## CYB5R4 (Cytochrome b5 reductase 4) in Homo sapiens

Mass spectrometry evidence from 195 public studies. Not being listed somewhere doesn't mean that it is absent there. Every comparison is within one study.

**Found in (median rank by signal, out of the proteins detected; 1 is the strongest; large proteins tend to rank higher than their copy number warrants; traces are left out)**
- vertebra  #1600 of 5700 (1 study)
- skull  #1600 of 5100 (1 study)
- A549-ACE2 cells (Homo sapiens with Severe acute respiratory syndrome coronavirus 2)  #1800 of 5700 (1 study)
- pelvis  #1800 of 5400 (1 study)
- OVCAR-8 cells  #2100 of 6600 (1 study)
- A549-ACE2 cells (Homo sapiens with Severe acute respiratory syndrome-related coronavirus)  #1900 of 5700 (1 study)
- SK-OV-3 cells  #1800 of 4900 (1 study)
- A549-ACE2 cells  #2000 of 5700 (1 study)
- OVSAHO cells  #1900 of 5000 (1 study)
- vertebra bone marrow  #2100 of 5400 (1 study)
- renal proximal tubular epithelial cells (Homo sapiens with BK polyomavirus)  #2500 of 7500 (1 study)
- renal proximal tubular epithelial cells  #2500 of 7500 (1 study)
- blood neutrophils  #2000 of 4500 (3 studies, 1900 to 2300)
- urothelial cells (Homo sapiens with BK polyomavirus)  #2600 of 7500 (1 study)
- urothelial cells  #2700 of 7500 (1 study)
- sputum  #1600 of 2600 (1 study)
- KURAMOCHI cells  #2300 of 5100 (1 study)
- COR-L24 cells  #3000 of 8500 (1 study)
- TEX cells  #2800 of 6800 (1 study)
- HL-60 cells  #2500 of 5600 (2 studies, 2500 to 2600)
- JHOC-5 cells  #2400 of 5100 (1 study)
- neutrophils  #1900 of 3100 (4 studies, 1500 to 2500)
- THP-1 macrophages (Homo sapiens with Vaccinia virus)  #3000 of 7200 (1 study)
- SaOS-2 cells  #3000 of 7000 (1 study)
- fibroblasts  #3100 of 7300 (1 study)
- KCNR cells  #3400 of 8700 (1 study)
- fibroblasts (Homo sapiens with Murine respirovirus)  #3100 of 7300 (1 study)
- lymphoma cell lines  #3500 of 9100 (1 study)
- U937 cells  #3100 of 6800 (2 studies, 2800 to 3400)
- MEG-01 cells  #3200 of 7300 (2 studies, 2600 to 3700)
- MCF10A cells  #3200 of 7400 (3 studies, 3100 to 6200)
- pelvis bone marrow  #2900 of 5500 (1 study)
- SH-SY5Y cells  #3700 of 9000 (6 studies, 2600 to 5600)
- mammary epithelial and breast cancer cell lines  #2600 of 4300 (1 study)
- peripheral blood mononuclear cells  #3100 of 6100 (2 studies, 3000 to 3200)
- MM.1S cells  #3200 of 6400 (6 studies, 1400 to 4400)
- MCF-7 cells  #3400 of 7200 (3 studies, 3200 to 3500)
- NIH:OVCAR-3 cells  #2800 of 4900 (1 study)
- AML cells  #3200 of 6300 (2 studies, 2200 to 4200)
- pleura  #3100 of 5500 (1 study)
- HEL92.1.7 cells  #3100 of 5800 (1 study)
- iPSC-derived macrophages  #3900 of 9100 (1 study)
- MAST109 cells  #3900 of 8700 (1 study)
- SKOV3-IP1 cells  #3300 of 6300 (1 study)
- MDA-MB-231-LM2 cells  #3100 of 5600 (1 study)
- ovarian clear cell carcinoma cells  #3300 of 6100 (1 study)
- microglia  #3600 of 7200 (1 study)
- monocyte-derived macrophages  #3200 of 5800 (4 studies, 3000 to 3800)
- A549 cells (Homo sapiens with Simian adenovirus Y25 with Severe acute respiratory syndrome coronavirus 2)  #3400 of 6400 (1 study)
- EOL-1 cells  #3200 of 5900 (1 study)
- MDA-MB-468 cells  #3500 of 6700 (3 studies, 2800 to 4500)
- leukemic stem/progenitor cells  #3800 of 7800 (1 study)
- Mast97 cells  #4000 of 8700 (1 study)
- colon  #3000 of 4800 (1 study)
- A375 cells  #4000 of 8500 (2 studies, 2700 to 5400)
- OCI-AML2 cells  #3400 of 6100 (1 study)
- SKM-1 cells  #3400 of 6000 (1 study)
- NB1 cells  #4100 of 8300 (2 studies, 3200 to 4900)
- iPSC-derived microglia  #3700 of 6700 (2 studies, 3600 to 3800)
- pancreatic islets  #3800 of 6900 (1 study)
- KBM-7 cells  #4000 of 7500 (1 study)
- RKO cells  #3900 of 7300 (3 studies, 2600 to 4300)
- Kasumi-1 cells  #3500 of 5900 (1 study)
- Jurkat cells  #3800 of 6800 (7 studies, 3000 to 5500)
- THP-1 cells  #3600 of 6000 (2 studies, 3300 to 3900)
- THP-1 macrophages  #3500 of 5500 (4 studies, 2500 to 3800)
- GAMG cells  #3900 of 7000 (2 studies, 3500 to 4300)
- MRC-5 cells  #3600 of 5900 (1 study)
- MOLM-13 cells  #4100 of 7600 (2 studies, 3300 to 4900)
- SK-BR-3 cells  #3600 of 5600 (1 study)
- HMy2.C1R cells  #4200 of 7700 (1 study)
- Flp-In T-REx 293 cells  #4400 of 8300 (1 study)
- OCI-AML5 cells  #3700 of 5900 (1 study)
- MRC-5 cells (Homo sapiens with Simian adenovirus Y25 with Severe acute respiratory syndrome coronavirus 2)  #3800 of 5900 (1 study)
- Huh7 cells  #4900 of 9800 (3 studies, 4500 to 6100)
- cholangiocytes  #4300 of 7500 (1 study)
- iPSC-derived neurons  #4400 of 8100 (3 studies, 4300 to 4900)
- mobilized peripheral blood CD34+ cells  #4500 of 8300 (1 study)
- Ramos cells  #4100 of 6800 (1 study)
- ME-1 cells  #3800 of 5800 (1 study)
- UT-7 cells  #3800 of 5900 (1 study)
- BT-549 cells  #4300 of 7500 (1 study)
- LM2 cells  #4300 of 7400 (1 study)
- SK-MEL-28 cells  #5200 of 11000 (1 study)
- HEK293 cells  #4400 of 7700 (12 studies, middle half 3600 to 5400)
- MEL202 R625G-DEG cells  #4500 of 7900 (1 study)
- SNU-423 cells  #4100 of 6600 (1 study)
- SUM159PT cells  #3900 of 6000 (2 studies, 3400 to 4500)
- RS4;11 cells  #3900 of 5800 (1 study)
- PLB-985 cells  #3900 of 5900 (1 study)
- LS180 cells  #5300 of 11000 (1 study)
- NALM-6 cells  #4600 of 8100 (1 study)
- PL-21 cells  #3900 of 5700 (1 study)
- kidney tubular epithelial cells  #4900 of 9200 (1 study)
- MDA-MB-231 cells  #4300 of 7100 (8 studies, middle half 4100 to 4900)
- Calu-3 cells (Homo sapiens with Severe acute respiratory syndrome coronavirus 2)  #4500 of 7500 (2 studies, 4100 to 4800)
- SEM cells  #4600 of 8100 (1 study)
- Hs 578T cells  #3800 of 5500 (1 study)
- ML-2 cells  #3900 of 5800 (1 study)
- HCT116 cells  #4600 of 7800 (7 studies, 3800 to 5300)
- OCI-Ly1 cells  #4600 of 7900 (1 study)
- U1 cells (Homo sapiens with Human immunodeficiency virus 1)  #4200 of 6400 (1 study)
- mesangial cells  #4300 of 6800 (1 study)
- LS1034 cells  #4700 of 7900 (1 study)
- HMC3 cells  #4800 of 8200 (1 study)
- D283 Med cells  #5200 of 9600 (1 study)
- Flp-In 293 cells  #4600 of 7700 (1 study)
- heart left ventricle  #4400 of 6800 (2 studies, 3500 to 5200)
- SK-MEL-147 cells  #4800 of 8000 (1 study)
- KG-1 cells  #4100 of 6000 (1 study)
- iPSC-derived neuronal cells  #4700 of 7600 (1 study)
- CD34+ hematopoietic stem/progenitor cells  #4500 of 7000 (1 study)
- MV4-11 cells  #4800 of 8100 (2 studies, 4300 to 5300)
- HEK293T cells  #4800 of 7800 (11 studies, middle half 4100 to 5200)
- LPS141 cells  #4900 of 8200 (1 study)
- K562 cells  #4700 of 7500 (9 studies, middle half 2700 to 5000)
- NCI-H660 cells  #5300 of 9500 (1 study)
- SNU-C5 cells (Homo sapiens with Escherichia coli)  #5200 of 9100 (1 study)
- T-REx-293 cells  #4600 of 7100 (2 studies, 3300 to 5900)
- SW620 cells  #4800 of 7900 (1 study)
- embryonic stem cells  #5300 of 9300 (2 studies, 4700 to 5800)
- MelJuSo cells  #4500 of 6700 (1 study)
- BT-474 cells  #4800 of 7700 (2 studies, 3600 to 6100)
- GP2d cells  #4300 of 6200 (1 study)
- HT-1080 cells  #5200 of 8900 (1 study)
- U2OS cells  #4900 of 7700 (6 studies, 3700 to 5900)
- 1321N1 cells  #5800 of 11000 (1 study)
- A549 cells  #4900 of 7700 (10 studies, middle half 3900 to 5000)
- SNU-C5 cells  #5000 of 8000 (1 study)
- PSN1 cells  #5300 of 8900 (1 study)
- RC-K8 cells  #5000 of 7800 (1 study)
- IMR-90 cells  #4900 of 7500 (1 study)
- HEK293 Flp-In cells  #5200 of 8400 (1 study)
- NCI-H929 cells  #5300 of 8500 (1 study)
- SW480 cells  #5200 of 8200 (2 studies, 4900 to 5400)
- BLM cells  #5000 of 7700 (1 study)
- HFFF-TERT fibroblasts (Homo sapiens with Human betaherpesvirus 5)  #5100 of 7800 (1 study)
- embryoid bodies  #5700 of 9500 (1 study)
- induced pluripotent stem cells  #5700 of 9600 (1 study)
- foreskin fibroblasts  #5500 of 9000 (1 study)
- NCI-H1568 cells  #5000 of 7200 (1 study)
- induced neurons  #5200 of 7600 (3 studies, 2700 to 6200)
- SK-MEL-2 cells  #5300 of 8000 (1 study)
- HaCaT cells  #5700 of 9000 (2 studies, 5400 to 5900)
- U-87 MG cells  #5100 of 7400 (1 study)
- glioma stem cells  #5600 of 8500 (2 studies, 4300 to 6800)
- TT cells  #5400 of 8100 (1 study)
- HepG2 cells  #5400 of 7800 (3 studies, 5000 to 6700)
- A431 cells  #5400 of 7900 (1 study)
- PANC-1 cells  #5600 of 8600 (1 study)
- NCI-H1975 cells  #5400 of 7900 (1 study)
- SW1463 cells  #5700 of 8600 (1 study)
- Merkel cell carcinoma xenograft tumor (Homo sapiens with Mus musculus)  #6500 of 11000 (1 study)
- HT-29 cells  #6200 of 9400 (2 studies, 6200 to 6300)
- iPSC-derived dopaminergic neurons  #6000 of 8800 (1 study)
- colorectal tumor  #6500 of 10000 (1 study)
- iPSC-derived cardiomyocytes  #7600 of 11000 (1 study)

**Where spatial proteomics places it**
- cytosol (UniProt gives endoplasmic reticulum)  U2OS cells, Flp-In 293 cells, HEK293 cells, iNeurons

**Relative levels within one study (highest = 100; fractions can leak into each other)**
- thyroid cancer cells 100, haematopoietic and lymphoid cancer cell lines 70, kidney cancer cell lines 66, pleura cancer cell lines 64, down to prostate cancer cell lines 29
- COR-L24 cells 100, TT cells 21, SU.86.86 cells 1
- NIH:OVCAR-3 cells 100, KURAMOCHI cells 96, OVSAHO cells 87, SK-OV-3 cells 79, down to A2780 cells 44
- fractions of neural stem cells: cytosol 100, whole 75, nucleus 30

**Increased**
- patient-derived GNS166 glioma stem cells cultured as adherent neural stem cell cultures; 5 µM FRB56 vs untreated: 1.6x (n=4)
- CD34-positive hematopoietic stem cells from mobilized peripheral blood of healthy donors, expanded in vitro; 14 days on 2D polystyrene vs day 0: 1.9x (n=4)
- CD34-positive hematopoietic stem cells from mobilized peripheral blood of healthy donors, expanded in vitro; 14 days on 3D PDMS scaffolds vs day 0: 1.7x (n=4)
- H9 human embryonic stem cells differentiating into induced neurons by NGN2 induction; day 1 vs day 0 of neuronal differentiation: 1.5x (n=2)
- H9 human embryonic stem cells differentiating into induced neurons by NGN2 induction; day 2 vs day 0 of neuronal differentiation: 2.2x (n=2)
- H9 human embryonic stem cells differentiating into induced neurons by NGN2 induction; day 4 vs day 0 of neuronal differentiation: 2.8x (n=2)
- H9 human embryonic stem cells differentiating into induced neurons by NGN2 induction; day 6 vs day 0 of neuronal differentiation: 3.7x (n=2); this study has 3 more such comparisons
- human iPSC-derived cells carrying doxycycline-inducible NGN2, cultured feeder-free; day 7 of neuronal induction vs undifferentiated iPSCs: 2.7x (n=3)
- human iPSC-derived cells carrying doxycycline-inducible NGN2, cultured feeder-free; day 14 of neuronal induction vs undifferentiated iPSCs: 2.4x (n=3)
- human KOLF2.1J iPSCs differentiated into neurons in culture; day 3 of neuronal differentiation vs undifferentiated iPSCs: 3.5x (n=5)
- human KOLF2.1J iPSCs differentiated into neurons in culture; day 7 of neuronal differentiation vs undifferentiated iPSCs: 3x (n=5)
- human KOLF2.1J iPSCs differentiated into neurons in culture; day 10 of neuronal differentiation vs undifferentiated iPSCs: 3.2x (n=5)
- human KOLF2.1J iPSCs differentiated into neurons in culture; day 14 of neuronal differentiation vs undifferentiated iPSCs: 3.4x (n=5); this study has 2 more such comparisons
- human MDA-MB-231 triple-negative breast cancer cells; radioresistant vs parental (radiosensitive): 2.2x (n=3)
- undifferentiated human THP-1 monocytic cells; 20 nm ammonium gold nanoparticles (15 µg/mL, 24 h) vs untreated: 1.6x (n=3)

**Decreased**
- human 22Rv1 prostate cancer cells vs human RWPE-1 benign prostate epithelial cells; 22Rv1 prostate cancer cells vs benign RWPE-1 cells, both in MEM: 2.4x (n=3)
- human A375 melanoma cells; riboflavin-deficient vs 1 µM riboflavin medium, 144 h: 1.7x (n=5)
- human acute myeloid leukaemia cells; TGS1 knockdown vs control shRNA: 1.8x (n=3)
- human H460 lung cancer cells; TM9SF2 knockdown vs non-targeting shRNA control: 1.5x (n=3)
- human HEK293 cells; COX6B1 knockout vs wild type: 1.6x (n=3)
- human Ff-I01 iPSCs differentiated into hepatocyte-like cells in 2D culture; day 9 of differentiation vs day 0 iPSCs: 1.8x (n=3)
- human Ff-I01 iPSCs differentiated into hepatocyte-like cells in 2D culture; day 11 of differentiation vs day 0 iPSCs: 1.6x (n=3)
- human Ff-I01 iPSCs differentiated into hepatocyte-like cells in 2D culture; day 13 of differentiation vs day 0 iPSCs: 1.7x (n=3)
- human Ff-I01 iPSCs differentiated into hepatocyte-like cells in 2D culture; day 17 of differentiation vs day 0 iPSCs: 1.8x (n=2)
- human Ff-I01 iPSCs differentiated into hepatocyte-like cells in 2D culture; day 21 of differentiation vs day 0 iPSCs: 2.4x (n=3)
- human LNCaP prostate cancer cells vs human RWPE-1 benign prostate epithelial cells; LNCaP prostate cancer cells vs benign RWPE-1 cells, both in MEM: 3.1x (n=3)
- human PC3 prostate cancer cells vs human RWPE-1 benign prostate epithelial cells; PC3 prostate cancer cells vs benign RWPE-1 cells, both in MEM: 2x (n=3)
- human RWPE-1 benign prostate epithelial cells; KSFM vs MEM culture medium in RWPE-1 cells: 1.9x (n=3)
- human SKOV3-IP1 ovarian cancer cells; 500 nM decitabine vs untreated: 1.9x (n=3)
- human SUM159 breast cancer cells; MZ1-resistant vs parental: 1.6x (n=4)
- PMA-differentiated human THP-1 macrophages; MVA infection (12 h) vs mock-infected (12 h): 1.4x (n=2)
- PMA-differentiated human THP-1 macrophages; MVA infection with cytosine arabinoside (12 h) vs mock-infected (12 h): 1.3x (n=2)
- human U251 glioblastoma cells under continuous temozolomide treatment; temozolomide for 6 days vs untreated: 2.8x (n=5)

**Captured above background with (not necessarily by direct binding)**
- APEX2 proximity-labelling streptavidin pull-downs from human HEK293 Flp-In T-REx cells; APEX2-ULK1 vs APEX2 alone, both with non-targeting siRNA: 3.9x (n=3)

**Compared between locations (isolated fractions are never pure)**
- Homo sapiens CD4+ T cells; nucleus vs cytosol, resting cells: 3.6x lower (n=3)
- Homo sapiens CD4+ T cells; membrane/organelle fraction vs cytosol, resting cells: 3x lower (n=3)
- Homo sapiens; HLE cells vs PH5CH hepatocytes: 3.6x higher (n=3)
- human neural stem cells; nucleus vs cytosol: 2.9x lower (n=4)